Family with sequence similarity 120A (FAM120C), Gallus gallus [A0A1D5NVZ1]

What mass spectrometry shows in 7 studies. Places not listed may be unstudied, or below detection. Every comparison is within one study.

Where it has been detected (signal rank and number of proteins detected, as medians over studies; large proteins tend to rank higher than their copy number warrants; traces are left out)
• bursa of Fabricius (Gallus gallus with Reticuloendotheliosis virus)  rank 140 of 5600 (1 study)
• DT40 cells  rank 270 of 4100 (1 study)
• embryonic fibroblasts  rank 490 of 2300 (1 study)
• liver  rank 1100 of 5300 (1 study)
• brain  rank 1300 of 6300 (1 study)
• chondrogenic micromass culture  rank 1900 of 5900 (1 study)
• midbrain  rank 2300 of 5800 (1 study)